== Mus musculus Kifc1 (Kinesin-like protein KIFC1) [Q9QWT9] ==

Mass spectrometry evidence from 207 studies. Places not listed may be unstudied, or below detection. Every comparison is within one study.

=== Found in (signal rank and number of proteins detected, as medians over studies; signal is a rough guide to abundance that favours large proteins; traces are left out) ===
• Th2 cells; #660 of 7100 (1 study)
• pelvis; #810 of 6100 (1 study)
• induced regulatory T cells; #680 of 3800 (1 study)
• femur; #890 of 6200 (1 study)
• Neuro-2a cells; #970 of 6900 (3 studies, 920 to 1200)
• forearm bone; #1100 of 6400 (1 study)
• B16-F10 cells; #1200 of 7400 (1 study)
• gastruloids; #1000 of 5500 (1 study)
• naive CD4+ T cells; #930 of 4200 (2 studies, 780 to 1100)
• cytotoxic T cells; #1200 of 6600 (5 studies, 490 to 1800)
• lung tumor; #1000 of 4400 (1 study)
• bone marrow inflammatory monocytes; #1300 of 6700 (1 study)
• embryonic stem cells; #1300 of 5000 (23 studies, middle half 1100 to 1900)
• activated CD4+ T cells; #1300 of 4600 (2 studies, 1200 to 1500)
• MutuDC cells; #1600 of 6400 (1 study)
• bone marrow; #1600 of 6200 (3 studies, 450 to 5800)
• MIN6 cells; #1500 of 5600 (2 studies, 1500 to 1600)
• retinal progenitor cells; #1400 of 4700 (1 study)
• calvaria; #1400 of 4600 (1 study)
• ML-1 cells; #1800 of 7100 (1 study)
• CGR8 cells; #1700 of 6000 (1 study)
• neuroblastoma tumor; #2000 of 8200 (2 studies, 1800 to 2100)
• anterior presomitic mesoderm; #1900 of 7500 (1 study)
• Ba/F3 cells; #1700 of 5700 (1 study)
• kidney medullary cells; #1400 of 4200 (1 study)
• posterior presomitic mesoderm; #1900 of 7400 (1 study)
• CD4+ T cells; #1800 of 6700 (4 studies, 1700 to 2100)
• J774A.1 cells; #1800 of 5900 (1 study)
• IMG microglial cells; #2000 of 7700 (2 studies, 1500 to 2500)
• pluripotent stem cells; #1900 of 7000 (1 study)
• MEF cells; #1700 of 5100 (1 study)
• T cells; #1900 of 6800 (2 studies, 1800 to 2000)
• lung adenocarcinoma cells; #1700 of 5500 (1 study)
• pre-B cells; #1300 of 3100 (1 study)
• somites; #2100 of 7500 (1 study)
• head; #1900 of 5800 (1 study)
• embryo head; #2100 of 7400 (1 study)
• RAW264.7 cells (Mus musculus with Streptococcus suis); #1300 of 2800 (1 study)
• CD8+ T cells; #2100 of 6700 (10 studies, middle half 1600 to 2400)
• spermatogonia; #2000 of 5900 (2 studies, 1200 to 2800)
• embryo; #1900 of 5400 (2 studies, 1800 to 2000)
• MII oocytes; #1900 of 5200 (2 studies, 1300 to 2600)
• CT26 cells; #1200 of 2100 (1 study)
• blastocyst; #1800 of 4400 (3 studies, 820 to 1900)
• BMA3.1A7 cells; #2000 of 5500 (1 study)
• mIMCD-3 cells; #1900 of 5100 (2 studies, 1200 to 2700)
• T-cell blasts; #1700 of 4100 (1 study)
• fetal liver HSPCs; #1700 of 3800 (1 study)
• KP-1 cells; #1700 of 3600 (1 study)
• γδT17 cells; #2200 of 6100 (1 study)
• C2C12 cells; #2400 of 7200 (1 study)
• hematopoietic progenitor cells; #2400 of 6600 (1 study)
• inhibitory forebrain neurons; #1800 of 3800 (1 study)
• E0771 cells; #2300 of 6000 (1 study)
• embryonic fibroblasts; #2400 of 6500 (16 studies, middle half 1700 to 3200)
• spermatocytes; #2600 of 7000 (1 study)
• bone marrow-derived macrophages; #2500 of 6300 (5 studies, 1400 to 3900)
• immortalized bone marrow-derived macrophages; #2300 of 5100 (3 studies, 460 to 2600)
• large intestine; #2700 of 7300 (1 study)
• KPK cells; #2000 of 3700 (1 study)
• muscle stem cells; #2700 of 6900 (1 study)
• spinal cord neural stem cells; #2500 of 5400 (1 study)
• pancreatic cancer organoids; #2400 of 5100 (1 study)
• leukemia stem cells; #2600 of 6100 (2 studies, 2300 to 2900)
• CLU177 cells; #2200 of 4100 (1 study)
• NIH-3T3 cells; #2700 of 6200 (4 studies, 480 to 3500)
• spinal cord stem cell cultures; #2400 of 4900 (1 study)
• tenocytes; #2800 of 6200 (1 study)
• lung neutrophils; #2300 of 4200 (1 study)
• GT1-7 cells; #2200 of 3700 (1 study)
• colon epithelium (Mus musculus with Citrobacter rodentium); #2800 of 6300 (1 study)
• round spermatids; #3000 of 7000 (1 study)
• AML12 cells; #2700 of 5600 (2 studies, 2500 to 2800)
• bone marrow monocytes; #2400 of 4100 (1 study)
• cardiac outflow tract; #2900 of 6200 (1 study)
• hepatoma cells; #3500 of 8600 (1 study)
• cortical cultures (Mus musculus with Human alphaherpesvirus 1); #2400 of 4100 (1 study)
• bone marrow neutrophils; #2300 of 3800 (2 studies, 2000 to 2700)
• RAW264.7 cells; #2800 of 5300 (3 studies, 2400 to 3400)
• small cell lung cancer cells; #3000 of 5700 (1 study)
• bone marrow pro/pre-B cells; #2500 of 4200 (1 study)
• intestinal organoids; #2900 of 5300 (2 studies, 2000 to 3700)
• spleen; #3600 of 8100 (7 studies, 500 to 5700)
• activated splenocytes; #2800 of 5000 (1 study)
• preCFU-E bone marrow progenitors; #2700 of 4400 (1 study)
• primary myoblasts; #2800 of 5000 (2 studies, 2600 to 3100)
• Th17 cells; #3300 of 6000 (1 study)
• testis; #4000 of 8900 (2 studies, 3200 to 4700)
• BV-2 cells; #3300 of 6200 (3 studies, 2700 to 4400)
• immortalized macrophages; #3000 of 4900 (1 study)
• colon (Mus musculus with Citrobacter rodentium); #2900 of 4700 (1 study)
• colon epithelial cells; #3600 of 6800 (3 studies, 1100 to 4500)
• iKras PDAC cells; #3100 of 5100 (1 study)
• Hepa 1-6 cells; #4000 of 7800 (1 study)
• neocortex; #3200 of 5100 (1 study)
• cancer-associated fibroblasts; #3400 of 5500 (1 study)
• lung; #3900 of 7100 (2 studies, 3200 to 4700)
• fibroblasts; #3800 of 6400 (2 studies, 2200 to 5400)
• bEnd.3 cells; #3600 of 5600 (1 study)
• pancreatic epithelial cells; #3500 of 5400 (1 study)
• kidney; #4200 of 7500 (2 studies, 2900 to 5500)
• retina; #4000 of 6700 (2 studies, 3200 to 4800)
• activated B cells; #4600 of 7800 (2 studies, 3700 to 5500)
• stomach; #4700 of 7700 (2 studies, 3600 to 5800)
• pancreatic cancer cells; #4600 of 7100 (1 study)
• small intestine; #4800 of 6900 (1 study)
• blood progenitor cells; #5300 of 8300 (1 study)

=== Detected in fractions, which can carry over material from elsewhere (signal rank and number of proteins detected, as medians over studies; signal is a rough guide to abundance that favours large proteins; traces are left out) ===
• RAW264.7 cells, phagosomes; #160 of 2800 (1 study)
• embryonic stem cells, nuclear extract; #240 of 3200 (2 studies, 170 to 300)
• pluripotent stem cells, chromatin; #400 of 5600 (1 study)
• embryonic stem cells, mitotic chromosomes; #410 of 3100 (1 study)
• embryonic stem cells, nucleus; #580 of 4200 (3 studies, 430 to 1000)
• embryonic stem cells, chromatin; #820 of 3400 (6 studies, 390 to 960)
• C2C12 cells, nucleus; #1100 of 5800 (1 study)
• early differentiated embryonic stem cells, chromatin; #1100 of 4200 (1 study)
• stem cells, chromatin; #1200 of 4300 (1 study)
• bone marrow, cytoplasm; #1700 of 7300 (1 study)
• C2C12 cells, cytoplasm; #2100 of 6900 (1 study)
• bone marrow, membranes; #2600 of 8900 (1 study)

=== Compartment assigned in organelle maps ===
• nuclear chromatin; E14TG2a cells
• chromatin; E14TG2a cells

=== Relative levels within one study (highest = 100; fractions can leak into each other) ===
• blastocyst 100, morula 64, MII oocytes 60, 8-cell embryo 42, down to late 1-cell embryo 19
• bone marrow 100, spleen 86, large intestine 21, stomach 16
• fractions of neural stem cells: nucleus 100, whole 42, cytosol 24

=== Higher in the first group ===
• mouse oocytes and preimplantation embryos | 8-cell embryo vs 4-cell embryo | 1.6x (n=3)
• B cells purified from lymph nodes of adult C57BL/6 mice | anti-CD40 + IL-4 (40 h) vs naive | 5.1x (n=3)
• B cells purified from lymph nodes of adult C57BL/6 mice | anti-IgM (40 h) vs naive | 7x (n=3)
• B cells purified from lymph nodes of adult C57BL/6 mice | anti-IgM + anti-CD40 (40 h) vs naive | 6.5x (n=3)
• B cells purified from lymph nodes of adult C57BL/6 mice | anti-IgM + anti-CD40 + IL-4 (40 h) vs naive | 6.1x (n=3)
• B cells purified from lymph nodes of adult C57BL/6 mice | anti-IgM + IL-4 (40 h) vs naive | 5.4x (n=3)
• blastocysts from C57BL/6J female x PWK/PhJ male mice, cultured in vitro from 8-cell embryos vs full-grown oocytes of C57BL/6J female mice | blastocyst vs full-grown oocyte | quantified only in Blastocyst (n=2)
• activated OT-1 CD8 T cells expanded in culture from mouse lymph nodes, fixed and sorted by cell cycle phase | S phase vs late G1 phase | 2x (n=3)
• activated OT-1 CD8 T cells expanded in culture from mouse lymph nodes, fixed and sorted by cell cycle phase | G2 and M phase vs late G1 phase | 2.7x (n=3)
• decellularized extracellular matrix of colon from mice | DSS colitis day 80 vs healthy | 4.2x (n=5)
• EpCAM+ colonic epithelial cells sorted from distal colon of C57BL/6 mice | wild-type C. rodentium-attached cells (6 dpi) vs uninfected | 1.4x (n=3)
• EpCAM+ colonic epithelial cells sorted from distal colon of C57BL/6 mice | CRM12 C. rodentium-attached cells (6 dpi) vs uninfected | 1.4x (n=3)
• mouse embryonic fibroblasts and early iPSC colonies during reprogramming with Yamanaka factors | CYLD-deficient vs wild-type, day 4 of reprogramming | 2.1x (n=3)
• cultured early preimplantation embryos of mice | MG132 (9 h) vs untreated (9 h) | 3.4x (n=2)
• liver of mice | CDAHFD vs regular chow | quantified only in CDAHFD (n=6)
• allograft tumors of mouse melanoma cells grown in C57BL/6 mice | Ndufs4 knockout vs non-targeting control | 1.3x (n=4)
• sciatic nerve of 4-week-old female mice | spared nerve injury vs sham surgery, 14 days after | quantified only in female 4w SNI d14 (n=5)
• small intestinal crypts of young mice | dietary restriction vs ad libitum feeding | 3.4x (n=4)
• sorted male germ cells from mouse testis | zygotene vs leptotene spermatocytes | 1.7x (n=3)
• murine T cells | hypoxia vs normoxia, wild type | 1.6x (n=4)

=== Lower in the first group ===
• primary B cells from mouse lymph nodes, activated in culture | rapamycin vs no rapamycin, both with anti-IgM + anti-CD40 + IL-4 | 7.2x (n=3)
• sorted CD45-intermediate B220-intermediate IgM-negative pro- and pre-B cell precursors from bone marrow of mice | leukemia with heterozygous mutant IL7R vs control pro/pre-B cells | 1.8x (n=3)
• sorted CD45-intermediate B220-intermediate IgM-negative pro- and pre-B cell precursors from bone marrow of mice | leukemia with homozygous mutant IL7R vs control pro/pre-B cells | 1.9x (n=3)
• CD8+ T cells from wild-type mice | Foxk1 knockout vs wild type, CD3/CD28 stimulation for 24 h | 1.8x (n=4)
• EpCAM+ colonic epithelial cells sorted from distal colon of C57BL/6 mice | C. rodentium-attached vs non-attached cells, wild-type infection at 6 dpi | 1.3x (n=3)
• cultured early preimplantation embryos of mice | untreated culture for 12 h vs 0 h | 3.6x (n=2)
• mouse embryonic stem cell-derived gastruloids | 120 h vs 0 h | 1.5x (n=3)
• immortalized bone-marrow-derived macrophages from mice | Pam3CSK4 (100 ng/mL, 6 h) vs untreated | 2.6x (n=3)
• immortalized bone-marrow-derived macrophages from mice | extracellular Kdo2-lipid A (1 ng/mL, 24 h) vs untreated | 1.6x (n=3)
• immortalized bone-marrow-derived macrophages from mice | transfected Kdo2-lipid A (1 ng/mL, 24 h) vs untreated | 2x (n=3)
• immortalized bone-marrow-derived macrophages from mice | Pam3CSK4 priming then transfected Kdo2-lipid A vs untreated | 3.7x (n=3)
• immortalized bone-marrow-derived macrophages from mice | Pam3CSK4 priming then transfected lipid IVa vs untreated | 3.1x (n=3)
• mini-gut organoids grown from mouse Lgr5+ intestinal stem cells in Matrigel | differentiated enterocyte-like state (Wnt inhibition with IWP-2) vs crypt-like state (Wnt stimulation with CHIR99021) | 4.5x (n=3)
• mini-gut organoids grown in Matrigel from mouse Lgr5+ intestinal stem cells | differentiated (Wnt inhibition, IWP-2) vs crypt-like (Wnt stimulation, CHIR99021) | 4.8x (n=3)
• J774.2 mouse macrophage cells | Mycobacterium tuberculosis infection (MOI 5, 24 h) vs uninfected | 1.8x (n=3)
• late 1-cell embryos of B6D2F1 mice vs metaphase II oocytes of B6D2F1 mice | late 1-cell embryos vs MII oocytes | 3.2x (n=2)
• mouse oocytes and preimplantation embryos | late 1-cell embryo vs MII oocyte | 3x (n=3)
• quiescent primary lung fibroblasts from mice, grown to confluence in culture | 32 °C vs 37 °C, both in 350 mOsm/l medium | 1.5x (n=2)
• mouse macrophages in culture | Neisseria OMVs (50 µg/mL, 24 h) vs PBS | 3.5x (n=3)
• cultured primary mouse mast cells | IgE and IL-4 vs untreated | quantified only in untreated (n=4)
• cultured primary mouse mast cells | IL-4 and IL-33 vs untreated | 1.8x (n=4)
• cultured primary mouse mast cells | IgE, IL-4 and IL-33 vs untreated | quantified only in untreated (n=4)
• MutuDC dendritic cell line from mouse | CpG vs mock | 1.5x (n=3)
• primary myoblasts isolated from mouse gastrocnemius muscle and expanded in culture | ERK inhibitor (24 h) vs DMSO | quantified only in DMSO control (n=3)
• mouse RAW264.7 macrophage cell line | IFN-γ and LPS (24 h) vs untreated | 2.6x (n=3, technical repeats)
• phagosomes isolated from RAW264.7 mouse macrophages | IFN-γ activation vs resting | 2.4x (n=3)
• sorted male germ cells from mouse testis | round spermatids vs late diplotene spermatocytes | 1.5x (n=3)
• spleen of C57BL/6J mice | 4 weeks vs 1 week of age | 2.2x (n=10)
• spleen of C57BL/6J mice | 8 weeks vs 4 weeks of age | 1.9x (n=10)

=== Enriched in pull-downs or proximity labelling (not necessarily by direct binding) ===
• streptavidin pull-downs of EdU-labelled DNA-bound proteins from murine polyomavirus-infected C57 mouse embryonic fibroblasts | EdU pulse-chase (2 h) vs DMSO control with 2 h chase | 39x (n=5)
• control-antibody and anti-ESRRB chromatin immunoprecipitates from crosslinked mouse E14 embryonic stem cells | anti-ESRRB IP vs control antibody IP, asynchronous cells | quantified only in Asyn ESRRB IP (n=3)
• anti-mAID pull-downs from nuclear extracts of mouse embryonic stem cells with endogenous BRD2-mAID-V5 | BRD2 (anti-mAID) pull-down vs IgG control | 9.7x (n=3)
• anti-KLF5 and control IgG immunoprecipitations from mouse E14 embryonic stem cells | KLF5 antibody pull-down vs IgG control | 3.8x (n=3)
• immunoprecipitates from liver nuclear extracts of mice | anti-PER2 immunoprecipitation vs IgG control, wild-type extract | 2.9x (n=2)
• streptavidin pull-downs of biotinylated proteins from S-phase synchronized mouse NIH3T3 cells | POLE3-TurboID pull-down vs control | quantified only in POLE3 (n=2)
• streptavidin pull-downs with biotinylated RNA oligonucleotides from lysate of mouse NSC-34 cells | Biotin-pd7SK pull-down vs scrambled Biotin-scr control | quantified only in 7SK pull-down (n=3)

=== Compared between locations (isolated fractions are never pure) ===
• fractions of E14 mouse embryonic stem cells | nuclear extract vs cytosolic fraction | 22x higher (n=2)
• FACS-sorted cells from mouse embryonic stem cell-derived gastruloids | BFP-positive vs reporter-negative cells | 1.8x higher (n=3)
• mouse neural stem cells | nucleus vs whole cell input | 2.3x higher (n=4)
• mouse neural stem cells | nucleus vs cytosol | 3.9x higher (n=4)
• Mus musculus T-cell blasts | exosomes vs parental cell lysate | 9x lower (n=3)

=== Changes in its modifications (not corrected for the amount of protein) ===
• S492 phosphorylation (Q9QWT9): mouse NIH3T3 cell clones stably expressing human Erk1 | day 3 vs day 1 after plating, wild-type Erk1 | 2.5x lower (n=3)
• S78 phosphorylation (Q9QWT9): mouse Ba/F3 pro-B cells expressing JAK2 | JAK2 V617F vs wild-type JAK2, both untreated | 2.3x higher (n=4)
• S78 phosphorylation (Q9QWT9): mouse Ba/F3 pro-B cells expressing JAK2 | EPO vs untreated, wild-type JAK2 | 5.3x higher (n=4)